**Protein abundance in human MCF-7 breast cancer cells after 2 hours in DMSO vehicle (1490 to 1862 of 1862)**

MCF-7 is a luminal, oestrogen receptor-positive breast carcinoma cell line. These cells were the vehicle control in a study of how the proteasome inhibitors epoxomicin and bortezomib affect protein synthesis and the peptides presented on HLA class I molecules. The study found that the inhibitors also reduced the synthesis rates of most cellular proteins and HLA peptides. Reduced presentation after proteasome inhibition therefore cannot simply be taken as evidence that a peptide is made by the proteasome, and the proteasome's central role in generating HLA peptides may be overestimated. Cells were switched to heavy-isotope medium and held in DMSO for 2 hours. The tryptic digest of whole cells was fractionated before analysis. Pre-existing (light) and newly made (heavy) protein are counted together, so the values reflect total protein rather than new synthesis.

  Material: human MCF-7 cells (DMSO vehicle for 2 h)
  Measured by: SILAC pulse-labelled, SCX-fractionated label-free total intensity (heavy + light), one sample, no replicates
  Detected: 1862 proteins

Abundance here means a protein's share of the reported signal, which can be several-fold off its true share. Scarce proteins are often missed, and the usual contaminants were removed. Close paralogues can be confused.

rank	symbol	protein_name	share (ppm)
1490	WDR12	Ribosome biogenesis protein WDR12	17
1491	PRCC	Proline-rich protein PRCC	17
1492	DHCR7	7-dehydrocholesterol reductase	17
1493	WDR4	tRNA (guanine-N(7)-)-methyltransferase non-catalytic subunit WDR4	17
1494	INF2	Inverted formin-2	17
1495	PACSIN2	Protein kinase C and casein kinase substrate in neurons protein 2	17
1496	UQCRH	Cytochrome b-c1 complex subunit 6, mitochondrial	16
1497	RCOR1	REST corepressor 1	16
1498	ABCF3	ATP-binding cassette sub-family F member 3	16
1499	NUP133	Nuclear pore complex protein Nup133	16
1500	XPO7	Exportin-7	16
1501	TECR	Very-long-chain enoyl-CoA reductase	16
1502	CDK4	Cyclin-dependent kinase 4	16
1503	CIAO2B	Cytosolic iron-sulfur assembly component 2B	16
1504	PPT1	Palmitoyl-protein thioesterase 1	16
1505	HTATSF1	17S U2 SnRNP complex component HTATSF1	16
1506	MAPK3	Mitogen-activated protein kinase 3	16
1507	HEXIM1	Protein HEXIM1	16
1508	ATAD2/ATAD2B	ATPase family AAA domain-containing protein 2	16
1509	PDHA1	Pyruvate dehydrogenase E1 component subunit alpha, somatic form, mitochondrial	16
1510	SDSL	Serine dehydratase-like	16
1511	VAMP8	Vesicle-associated membrane protein 8	16
1512	UAP1	UDP-N-acetylhexosamine pyrophosphorylase	16
1513	GID8	Glucose-induced degradation protein 8 homolog	16
1514	TXN2	Thioredoxin, mitochondrial	16
1515	PRKAR2A	cAMP-dependent protein kinase type II-alpha regulatory subunit	16
1516	RFC4	Replication factor C subunit 4	16
1517	SNX2	Sorting nexin-2	16
1518	GNPDA1/GNPDA2	Glucosamine-6-phosphate deaminase 1	16
1519	SIN3A	Paired amphipathic helix protein Sin3a	15
1520	ARMC6	Armadillo repeat-containing protein 6	15
1521	CTSL	Procathepsin L	15
1522	SUMO1	Small ubiquitin-related modifier 1	15
1523	RRM2B	Ribonucleoside-diphosphate reductase subunit M2 B	15
1524	CNOT3	CCR4-NOT transcription complex subunit 3	15
1525	FAM83H	Protein FAM83H	15
1526	DKC1	H/ACA ribonucleoprotein complex subunit DKC1	15
1527	PITRM1	Presequence protease, mitochondrial	15
1528	SPRYD4	SPRY domain-containing protein 4	15
1529	TM9SF3	Transmembrane 9 superfamily member 3	15
1530	UBR5	E3 ubiquitin-protein ligase UBR5	15
1531	KLHDC4	Kelch domain-containing protein 4	15
1532	BAIAP2	BAR/IMD domain-containing adapter protein 2	15
1533	EXOSC1	Exosome complex component CSL4	15
1534	PTPN1	Tyrosine-protein phosphatase non-receptor type 1	14
1535	WASHC5	WASH complex subunit 5	14
1536	YTHDF3	YTH domain-containing family protein 3	14
1537	SULT2B1	Sulfotransferase 2B1	14
1538	EPS15L1	Epidermal growth factor receptor substrate 15-like 1	14
1539	RAP2C	Ras-related protein Rap-2c	14
1540	SEC24A	Protein transport protein Sec24A	14
1541	FAM98A	Protein FAM98A	14
1542	MLF2	Myeloid leukemia factor 2	14
1543	NDUFS2	NADH dehydrogenase [ubiquinone] iron-sulfur protein 2, mitochondrial	14
1544	HEXA	Beta-hexosaminidase subunit alpha	14
1545	STAT3	Signal transducer and activator of transcription 3	14
1546	MPHOSPH10	U3 small nucleolar ribonucleoprotein protein MPP10	14
1547	POLR2L	DNA-directed RNA polymerases I, II, and III subunit RPABC5	14
1548	ROCK2	Rho-associated protein kinase 2	14
1549	CT45A2/CT45A1/CT45A3	Cancer/testis antigen family 45 member A2	14
1550	SAP30BP	SAP30-binding protein	14
1551	PRPF6	Pre-mRNA-processing factor 6	14
1552	PRPF40A	Pre-mRNA-processing factor 40 homolog A	14
1553	SUPT5H	Transcription elongation factor SPT5	14
1554	TSEN34	tRNA-splicing endonuclease subunit Sen34	14
1555	DYNLT1	Dynein light chain Tctex-type 1	14
1556	CSNK2A2	Casein kinase II subunit alpha'	14
1557	LMAN1	Protein ERGIC-53	13
1558	CCAR1	Cell division cycle and apoptosis regulator protein 1	13
1559	PRPF38A	Pre-mRNA-splicing factor 38A	13
1560	MOCS2	Molybdopterin synthase catalytic subunit	13
1561	ACBD3	Golgi resident protein GCP60	13
1562	EHD1	EH domain-containing protein 1	13
1563	DNAJC17	DnaJ homolog subfamily C member 17	13
1564	QDPR	Dihydropteridine reductase	13
1565	FAM136A	Protein FAM136A	13
1566	ITPK1	Inositol-tetrakisphosphate 1-kinase	13
1567	COX5B	Cytochrome c oxidase subunit 5B, mitochondrial	13
1568	PRKACA/PRKACB	cAMP-dependent protein kinase catalytic subunit alpha	13
1569	ADNP	Activity-dependent neuroprotector homeobox protein	13
1570	UBL4A	Ubiquitin-like protein 4A	13
1571	RRP12	RRP12-like protein	13
1572	DNAJB11	DnaJ homolog subfamily B member 11	13
1573	MOCS3	Adenylyltransferase and sulfurtransferase MOCS3	13
1574	UQCRC2	Cytochrome b-c1 complex subunit 2, mitochondrial	13
1575	MAT2B	Methionine adenosyltransferase 2 subunit beta	13
1576	NUP62	Nuclear pore glycoprotein p62	13
1577	PCBD1	Pterin-4-alpha-carbinolamine dehydratase	13
1578	DYNC1LI2	Cytoplasmic dynein 1 light intermediate chain 2	13
1579	AIF1L	Allograft inflammatory factor 1-like	13
1580	NDUFA5	NADH dehydrogenase [ubiquinone] 1 alpha subcomplex subunit 5	13
1581	NOC2L	Nucleolar complex protein 2 homolog	12
1582	CSNK1A1/CSNK1A1L	Casein kinase I isoform alpha	12
1583	ARL1	ADP-ribosylation factor-like protein 1	12
1584	ALDH1B1	Aldehyde dehydrogenase X, mitochondrial	12
1585	LRBA	Lipopolysaccharide-responsive and beige-like anchor protein	12
1586	CGN	Cingulin	12
1587	FLII	Protein flightless-1 homolog	12
1588	PITPNB	Phosphatidylinositol transfer protein beta isoform	12
1589	LARP4	La-related protein 4	12
1590	NEU1	Sialidase-1	12
1591	MON2	Protein MON2 homolog	12
1592	PALLD	Palladin	12
1593	NOB1	RNA-binding protein NOB1	12
1594	SBDS	Ribosome maturation protein SBDS	12
1595	ZMYND8	MYND-type zinc finger-containing chromatin reader ZMYND8	12
1596	SRSF6	Serine/arginine-rich splicing factor 6	12
1597	CC2D1A	Coiled-coil and C2 domain-containing protein 1A	12
1598	BRIX1	Ribosome biogenesis protein BRX1 homolog	12
1599	PRPSAP2	Phosphoribosyl pyrophosphate synthase-associated protein 2	12
1600	NOP10	H/ACA ribonucleoprotein complex subunit 3	12
1601	VAPA	Vesicle-associated membrane protein-associated protein A	12
1602	PPAT	Amidophosphoribosyltransferase	12
1603	AK4	Adenylate kinase 4, mitochondrial	12
1604	LAMTOR2	Ragulator complex protein LAMTOR2	12
1605	UBE2L6	Ubiquitin/ISG15-conjugating enzyme E2 L6	12
1606	LIMA1	LIM domain and actin-binding protein 1	12
1607	DDX23	Probable ATP-dependent RNA helicase DDX23	12
1608	CKAP5	Cytoskeleton-associated protein 5	12
1609	MYO1D	Unconventional myosin-Id	12
1610	ATP5PD	ATP synthase peripheral stalk subunit d, mitochondrial	12
1611	NTPCR	Cancer-related nucleoside-triphosphatase	11
1612	SNAPIN	SNARE-associated protein Snapin	11
1613	POLR2B	DNA-directed RNA polymerase II subunit RPB2	11
1614	INTS3	Integrator complex subunit 3	11
1615	COX4I1	Cytochrome c oxidase subunit 4 isoform 1, mitochondrial	11
1616	CUL4B	Cullin-4B	11
1617	CPSF1	Cleavage and polyadenylation specificity factor subunit 1	11
1618	NHP2	H/ACA ribonucleoprotein complex subunit 2	11
1619	EIF2B5	Translation initiation factor eIF2B subunit epsilon	11
1620	DDX18	ATP-dependent RNA helicase DDX18	11
1621	CD2BP2	CD2 antigen cytoplasmic tail-binding protein 2	11
1622	CRYZ	Quinone oxidoreductase	11
1623	TRAPPC6B	Trafficking protein particle complex subunit 6B	11
1624	TMA7	Translation machinery-associated protein 7	11
1625	MOGS	Mannosyl-oligosaccharide glucosidase	11
1626	SNX7	Sorting nexin-7	11
1627	PAAF1	Proteasomal ATPase-associated factor 1	11
1628	ATG7	Ubiquitin-like modifier-activating enzyme ATG7	11
1629	GUK1	Guanylate kinase	11
1630	ACACA	Acetyl-CoA carboxylase 1	10
1631	PRPS1	Ribose-phosphate pyrophosphokinase 1	10
1632	GTPBP4	GTP-binding protein 4	10
1633	ABAT	4-aminobutyrate aminotransferase, mitochondrial	10
1634	BAX	Apoptosis regulator BAX	10
1635	GNL1	Guanine nucleotide-binding protein-like 1	10
1636	NNT	NAD(P) transhydrogenase, mitochondrial	10
1637	AAMDC	Mth938 domain-containing protein	10
1638	PRCP	Lysosomal Pro-X carboxypeptidase	10
1639	TST	Thiosulfate sulfurtransferase	10
1640	KTN1	Kinectin	10
1641	POLD1	DNA polymerase delta catalytic subunit	10
1642	PRKCD	Protein kinase C delta type	10
1643	MOB1B/MOB1A	MOB kinase activator 1B	9.9
1644	RAB3GAP1	Rab3 GTPase-activating protein catalytic subunit	9.9
1645	CTNNB1	Catenin beta-1	9.9
1646	MVK	Mevalonate kinase	9.9
1647	UNC45A	Protein unc-45 homolog A	9.9
1648	LAMTOR4	Ragulator complex protein LAMTOR4	9.8
1649	EXOSC2	Exosome complex component RRP4	9.8
1650	AASDHPPT	L-aminoadipate-semialdehyde dehydrogenase-phosphopantetheinyl transferase	9.8
1651	COX5A	Cytochrome c oxidase subunit 5A, mitochondrial	9.7
1652	STXBP3	Syntaxin-binding protein 3	9.7
1653	RABEP2	Rab GTPase-binding effector protein 2	9.6
1654	COMMD3	COMM domain-containing protein 3	9.6
1655	STOML2	Stomatin-like protein 2, mitochondrial	9.6
1656	DERA	Deoxyribose-phosphate aldolase	9.6
1657	MYEF2	Myelin expression factor 2	9.5
1658	DBNL	Drebrin-like protein	9.5
1659	CCDC6	Coiled-coil domain-containing protein 6	9.5
1660	SLC4A1AP	Kanadaptin	9.4
1661	STAG2	Cohesin subunit SA-2	9.4
1662	ELOB	Elongin-B	9.3
1663	CHERP	Calcium homeostasis endoplasmic reticulum protein	9.3
1664	MBD3	Methyl-CpG-binding domain protein 3	9.3
1665	CPSF7	Cleavage and polyadenylation specificity factor subunit 7	9.2
1666	MTX2	Metaxin-2	9.2
1667	OSTF1	Osteoclast-stimulating factor 1	9.2
1668	RSU1	Ras suppressor protein 1	9.2
1669	FXR2	RNA-binding protein FXR2	9.2
1670	TRAPPC3	Trafficking protein particle complex subunit 3	9.1
1671	GPD1L	Glycerol-3-phosphate dehydrogenase 1-like protein	9.1
1672	IRF2BPL	Probable E3 ubiquitin-protein ligase IRF2BPL	9
1673	PLEKHF2	Pleckstrin homology domain-containing family F member 2	8.9
1674	INPP4B	Inositol polyphosphate 4-phosphatase type II	8.9
1675	FAM91A1	Protein FAM91A1	8.8
1676	CRK	Adapter molecule crk	8.8
1677	HERC4	Probable E3 ubiquitin-protein ligase HERC4	8.8
1678	RAD23A	UV excision repair protein RAD23 homolog A	8.8
1679	DUSP3	Dual specificity protein phosphatase 3	8.8
1680	IAH1	Isoamyl acetate-hydrolyzing esterase 1 homolog	8.7
1681	NIF3L1	NIF3-like protein 1	8.7
1682	QPRT	Nicotinate-nucleotide pyrophosphorylase [carboxylating]	8.6
1683	VPS4B	Vacuolar protein sorting-associated protein 4B	8.6
1684	LEO1	RNA polymerase-associated protein LEO1	8.6
1685	ZC3H11A	Zinc finger CCCH domain-containing protein 11A	8.6
1686	CHTOP	Chromatin target of PRMT1 protein	8.5
1687	RPRD2	Regulation of nuclear pre-mRNA domain-containing protein 2	8.5
1688	BYSL	Bystin	8.5
1689	ISG15	Ubiquitin-like protein ISG15	8.4
1690	DDB2	DNA damage-binding protein 2	8.4
1691	MRPL19	Large ribosomal subunit protein bL19m	8.3
1692	COIL	Coilin	8.3
1693	PSMG2	Proteasome assembly chaperone 2	8.3
1694	ASH2L	Set1/Ash2 histone methyltransferase complex subunit ASH2	8.3
1695	ABHD10	Palmitoyl-protein thioesterase ABHD10, mitochondrial	8.3
1696	CUL1	Cullin-1	8.3
1697	GPD2	Glycerol-3-phosphate dehydrogenase, mitochondrial	8.2
1698	PREP	Prolyl endopeptidase	8.2
1699	VPS28	Vacuolar protein sorting-associated protein 28 homolog	8.2
1700	SPAG9	C-Jun-amino-terminal kinase-interacting protein 4	8.2
1701	TK1	Thymidine kinase, cytosolic	8.2
1702	EMC2	ER membrane protein complex subunit 2	8.2
1703	HDDC3	Guanosine-3',5'-bis(diphosphate) 3'-pyrophosphohydrolase MESH1	8.1
1704	NAGA	Alpha-N-acetylgalactosaminidase	8.1
1705	MDP1	Magnesium-dependent phosphatase 1	8.1
1706	UQCR10	Cytochrome b-c1 complex subunit 9	8.1
1707	GAA	Lysosomal alpha-glucosidase	8.1
1708	RTF2	Replication termination factor 2	8.1
1709	PRPF31	U4/U6 small nuclear ribonucleoprotein Prp31	8
1710	GSK3A	Glycogen synthase kinase-3 alpha	8
1711	DLAT	Dihydrolipoyllysine-residue acetyltransferase component of pyruvate dehydrogenase complex, mitochondrial	7.9
1712	LYSMD2	LysM and putative peptidoglycan-binding domain-containing protein 2	7.9
1713	TRMT1L	tRNA (guanine(27)-N(2))-dimethyltransferase	7.7
1714	OXSR1	Serine/threonine-protein kinase OSR1	7.7
1715	SSR1	Translocon-associated protein subunit alpha	7.7
1716	EXOSC4	Exosome complex component RRP41	7.7
1717	WDFY1	WD repeat and FYVE domain-containing protein 1	7.6
1718	BAG2	BAG family molecular chaperone regulator 2	7.6
1719	TRNT1	CCA tRNA nucleotidyltransferase 1, mitochondrial	7.5
1720	CHMP3	Charged multivesicular body protein 3	7.5
1721	TPRN	Taperin	7.4
1722	MPG	DNA-3-methyladenine glycosylase	7.4
1723	PDCD11	Protein RRP5 homolog	7.4
1724	IRGQ	Immunity-related GTPase family Q protein	7.4
1725	GNG10	Guanine nucleotide-binding protein G(I)/G(S)/G(O) subunit gamma-10	7.3
1726	NCAPH	Condensin complex subunit 2	7.3
1727	TBL3	Transducin beta-like protein 3	7.3
1728	VRK1	Serine/threonine-protein kinase VRK1	7.3
1729	EXOSC7	Exosome complex component RRP42	7.3
1730	LIG1	DNA ligase 1	7.3
1731	GPKOW	G-patch domain and KOW motifs-containing protein	7.2
1732	ELAPOR1	Endosome/lysosome-associated apoptosis and autophagy regulator 1	7.2
1733	NUP160	Nuclear pore complex protein Nup160	7.1
1734	UBE2T	Ubiquitin-conjugating enzyme E2 T	7.1
1735	CDC73	Parafibromin	7
1736	KDM1A	Lysine-specific histone demethylase 1A	6.9
1737	PPP2R2A	Serine/threonine-protein phosphatase 2A 55 kDa regulatory subunit B alpha isoform	6.9
1738	AP3B1	AP-3 complex subunit beta-1	6.9
1739	MRE11	Double-strand break repair protein MRE11	6.8
1740	CTNNBL1	Beta-catenin-like protein 1	6.8
1741	NDUFA6	NADH dehydrogenase [ubiquinone] 1 alpha subcomplex subunit 6	6.8
1742	RAP1GDS1	Rap1 GTPase-GDP dissociation stimulator 1	6.7
1743	PITHD1	PITH domain-containing protein 1	6.7
1744	RECQL	ATP-dependent DNA helicase Q1	6.5
1745	CD44	CD44 antigen	6.4
1746	BRIP1	Fanconi anemia group J protein	6.4
1747	THUMPD3	tRNA (guanine(6)-N(2))-methyltransferase THUMP3	6.4
1748	HBS1L	HBS1-like protein	6.4
1749	MEMO1	Protein MEMO1	6.3
1750	RIC8A	Chaperone Ric-8A	6.3
1751	DNAJA3	DnaJ homolog subfamily A member 3, mitochondrial	6.3
1752	GMPR2	GMP reductase 2	6.3
1753	CHAMP1	Chromosome alignment-maintaining phosphoprotein 1	6.3
1754	IRF2BP1	Interferon regulatory factor 2-binding protein 1	6.3
1755	MAZ	Myc-associated zinc finger protein	6.3
1756	UBQLN2	Ubiquilin-2	6.1
1757	DPH2	2-(3-amino-3-carboxypropyl)histidine synthase subunit 2	6.1
1758	DLG1/DLG2/DLG3	Disks large homolog 1	6
1759	ADPRS	ADP-ribosylhydrolase ARH3	6
1760	LONP1	Lon protease homolog, mitochondrial	6
1761	UBR4	E3 ubiquitin-protein ligase UBR4	5.8
1762	HID1	Protein HID1	5.8
1763	NAA25	N-alpha-acetyltransferase 25, NatB auxiliary subunit	5.8
1764	MTREX	Exosome RNA helicase MTR4	5.7
1765	KCMF1	E3 ubiquitin-protein ligase KCMF1	5.7
1766	NDRG1	Protein NDRG1	5.7
1767	SNX1	Sorting nexin-1	5.7
1768	RABEPK	Rab9 effector protein with kelch motifs	5.6
1769	MRPS22	Small ribosomal subunit protein mS22	5.5
1770	ASB9	Ankyrin repeat and SOCS box protein 9	5.4
1771	UGGT1	UDP-glucose:glycoprotein glucosyltransferase 1	5.4
1772	GRN	Progranulin	5.4
1773	NUDT9	ADP-ribose pyrophosphatase, mitochondrial	5.4
1774	STAM/STAM2	Signal transducing adapter molecule 1	5.3
1775	IPO11	Importin-11	5.3
1776	MYO5C	Unconventional myosin-Vc	5.3
1777	SDHAF2	Succinate dehydrogenase assembly factor 2, mitochondrial	5.2
1778	ARIH1	E3 ubiquitin-protein ligase ARIH1	5.1
1779	LUC7L	Putative RNA-binding protein Luc7-like 1	5.1
1780	MMAB	Corrinoid adenosyltransferase MMAB	5.1
1781	AIP	AH receptor-interacting protein	5
1782	NIT1	Deaminated glutathione amidase	5
1783	IARS2	Isoleucine--tRNA ligase, mitochondrial	5
1784	YIPF3	Protein YIPF3	4.9
1785	EBNA1BP2	Probable rRNA-processing protein EBP2	4.9
1786	MMTAG2	Multiple myeloma tumor-associated protein 2	4.9
1787	UBA6	Ubiquitin-like modifier-activating enzyme 6	4.9
1788	FTO	Alpha-ketoglutarate-dependent dioxygenase FTO	4.8
1789	MYO5A	Unconventional myosin-Va	4.8
1790	THOC5	THO complex subunit 5	4.7
1791	MESD	LRP chaperone MESD	4.7
1792	ATP5PB	ATP synthase peripheral stalk subunit b, mitochondrial	4.7
1793	SART3	Spliceosome associated factor 3, U4/U6 recycling protein	4.7
1794	HEATR1	HEAT repeat-containing protein 1	4.6
1795	PPP1R3D	Protein phosphatase 1 regulatory subunit 3D	4.5
1796	COASY	Bifunctional coenzyme A synthase	4.5
1797	CARM1	Histone-arginine methyltransferase CARM1	4.5
1798	TES	Testin	4.5
1799	PRKCI	Protein kinase C iota type	4.5
1800	MYH9	Myosin-9	4.5
1801	ARL2	ADP-ribosylation factor-like protein 2	4.5
1802	PRRC1	Protein PRRC1	4.4
1803	SLC44A2	Choline transporter-like protein 2	4.4
1804	FSCN1	Fascin	4.4
1805	ENAH	Protein enabled homolog	4.4
1806	ZNF687	Zinc finger protein 687	4.3
1807	HPCAL1/NCALD/HPCA	Hippocalcin-like protein 1	4.3
1808	DDX20	Probable ATP-dependent RNA helicase DDX20	4.2
1809	DHPS	Deoxyhypusine synthase	4.1
1810	TBCD	Tubulin-specific chaperone D	4.1
1811	KIF11	Kinesin-like protein KIF11	4.1
1812	POLR2A	DNA-directed RNA polymerase II subunit RPB1	4
1813	UACA	Uveal autoantigen with coiled-coil domains and ankyrin repeats	3.9
1814	ATP1B3	Sodium/potassium-transporting ATPase subunit beta-3	3.9
1815	ACADM	Medium-chain specific acyl-CoA dehydrogenase, mitochondrial	3.9
1816	CHD1L	Chromodomain-helicase-DNA-binding protein 1-like	3.8
1817	GINS3	DNA replication complex GINS protein PSF3	3.8
1818	TXNDC12	Thioredoxin domain-containing protein 12	3.7
1819	WASHC4	WASH complex subunit 4	3.7
1820	MYOF	Myoferlin	3.7
1821	FKBP5	Peptidyl-prolyl cis-trans isomerase FKBP5	3.6
1822	CLPX	ATP-dependent clpX-like chaperone, mitochondrial	3.5
1823	PTGFRN	Prostaglandin F2 receptor negative regulator	3.5
1824	THOC6	THO complex subunit 6	3.4
1825	NAA10	N-alpha-acetyltransferase 10	3.4
1826	PLS1/PLS3	Plastin-1	3.3
1827	UTP15	U3 small nucleolar RNA-associated protein 15 homolog	3.3
1828	ALDH4A1	Delta-1-pyrroline-5-carboxylate dehydrogenase, mitochondrial	3.2
1829	GOLGA2	Golgin subfamily A member 2	3.2
1830	BRAT1	Integrator complex assembly factor BRAT1	3.2
1831	INPPL1	Phosphatidylinositol 3,4,5-trisphosphate 5-phosphatase 2	3.1
1832	AMPD2	AMP deaminase 2	3
1833	POLR1C	DNA-directed RNA polymerases I and III subunit RPAC1	3
1834	GTF3C4	General transcription factor 3C polypeptide 4	2.9
1835	APIP	Methylthioribulose-1-phosphate dehydratase	2.9
1836	CPSF3	Cleavage and polyadenylation specificity factor subunit 3	2.9
1837	ARF5	ADP-ribosylation factor 5	2.8
1838	RNF114	E3 ubiquitin-protein ligase RNF114	2.7
1839	MRPL39	Large ribosomal subunit protein mL39	2.7
1840	CLUH	Clustered mitochondria protein homolog	2.6
1841	RPAP3	RNA polymerase II-associated protein 3	2.6
1842	NHLRC2	NHL repeat-containing protein 2	2.5
1843	CD2AP	CD2-associated protein	2.5
1844	PELO	Protein pelota homolog	2.5
1845	SARS2	Serine--tRNA ligase, mitochondrial	2.4
1846	GOLGA3	Golgin subfamily A member 3	2.3
1847	BRCC3	Lys-63-specific deubiquitinase BRCC36	2.3
1848	BOLA1	BolA-like protein 1	2.3
1849	CORO7	Coronin-7	2.2
1850	GLOD4	Glyoxalase domain-containing protein 4	2.2
1851	ESRP2	Epithelial splicing regulatory protein 2	2.2
1852	POLDIP3	Polymerase delta-interacting protein 3	2.1
1853	KANK2	KN motif and ankyrin repeat domain-containing protein 2	1.9
1854	TMEM43	Transmembrane protein 43	1.9
1855	ANKRD52	Serine/threonine-protein phosphatase 6 regulatory ankyrin repeat subunit C	1.8
1856	GPATCH4	G patch domain-containing protein 4	1.8
1857	SMAP1	Stromal membrane-associated protein 1	1.8
1858	GEMIN5	Gem-associated protein 5	1.7
1859	CTU2	Cytoplasmic tRNA 2-thiolation protein 2	1.7
1860	EPN3	Epsin-3	1.5
1861	DHTKD1	2-oxoadipate dehydrogenase complex component E1	1.4
1862	DCAF8	DDB1- and CUL4-associated factor 8	1.1